LOC100527228, Calcyclin-binding protein, Glycine max

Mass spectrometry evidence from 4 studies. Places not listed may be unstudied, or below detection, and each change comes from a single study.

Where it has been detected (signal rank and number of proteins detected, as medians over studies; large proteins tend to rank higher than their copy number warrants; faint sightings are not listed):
radicle | no. 1000 of 3100 (1 study)
leaf | no. 2000 of 7200 (1 study)
alternative protein food | no. 2000 of 4300 (1 study)
root | no. 2500 of 5500 (1 study)